Title: Ccr7, C-C chemokine receptor type 7 in Mus musculus

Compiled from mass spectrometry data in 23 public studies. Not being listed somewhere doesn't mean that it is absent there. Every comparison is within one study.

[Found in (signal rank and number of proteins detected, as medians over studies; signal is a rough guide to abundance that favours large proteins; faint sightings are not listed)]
* activated splenocytes; rank 1400 of 5000 (1 study)
* activated CD4+ T cells; rank 1400 of 4600 (2 studies)
* naive CD4+ T cells; rank 1500 of 3800 (1 study)
* CD8+ T cells; rank 3300 of 6800 (7 studies, 1300 to 4900)
* CD4+ T cells; rank 4000 of 7100 (5 studies, 2400 to 4500)
* lymph node T cells; rank 4000 of 7000 (1 study)
* Th2 cells; rank 5000 of 7200 (1 study)
* T cells; rank 5100 of 7400 (1 study)

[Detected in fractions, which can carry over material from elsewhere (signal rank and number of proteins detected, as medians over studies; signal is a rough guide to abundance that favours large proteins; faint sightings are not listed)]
* T-cell blasts, exosomes; rank 520 of 3100 (1 study)
* T-cell blasts, T-cell immunological synaptosomes; rank 680 of 3300 (1 study)

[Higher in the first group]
* Myc knockout vs control — splenic follicular B cells from mice, sorted and activated in culture with anti-IgM and IL-4 for 24 h — 2.7x (n=3)
* anti-CD40 (40 h) vs naive — B cells purified from lymph nodes of adult C57BL/6 mice — 7.8x (n=3)
* anti-IgM (40 h) vs naive — B cells purified from lymph nodes of adult C57BL/6 mice — 9.6x (n=3)
* anti-IgM + anti-CD40 (40 h) vs naive — B cells purified from lymph nodes of adult C57BL/6 mice — 8.9x (n=3)
* CpG vs mock — MutuDC dendritic cell line from mouse — quantified only in CpG (n=3)
* 24 h activation with anti-CD3/CD28 vs resting, young mice — naive CD4+ T cells purified from spleens of mice — 2x (n=3)
* fluvastatin pre-treatment vs none, both LPS + IL-4 in cholesterol-free medium — splenic B cells from adult C57BL/6J mice — 3x (n=4)
* hypoxia vs normoxia, wild type — murine T cells — 2.9x (n=4)

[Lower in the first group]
* FOXK1 overexpression vs empty vector, both activated with CD3/CD28 for 24 h — primary CD4+ T cells from mice transduced with a Foxk1 vector vs primary CD4+ T cells from mice transduced with an empty vector — 1.7x (n=4)
* CD3/CD28 activation for 48 h vs non-stimulated, empty vector — primary CD4+ T cells from mice transduced with an empty vector — 1.9x (n=4)
* NAE1 knockout vs wild type — activated CD8+ T cells from mice — quantified only in Wild type (n=4)
* Dot1l knockout vs wild type — mouse CD8 T cells activated and expanded in culture for 8 days — 2.7x (n=4)

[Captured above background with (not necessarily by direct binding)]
* lock-HRP conjugate vs unlinked lock and HRP mixture, on pMHC N4 probes — streptavidin pull-downs of biotin-tagged proteins from OT-1 CD8+ T cells on DNA tension probe surfaces presenting pMHC N4 — 2.9x (n=3)

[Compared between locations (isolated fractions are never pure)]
* TIS vs parental cell lysate — Mus musculus T-cell blasts — 40x higher (n=3)
* exosomes vs parental cell lysate — Mus musculus T-cell blasts — 95x higher (n=3)
* TIS vs parental cell lysate — Mus musculus T-cell blasts — 50x higher (n=3)
* exosomes vs parental cell lysate — Mus musculus T-cell blasts — 45x higher (n=3)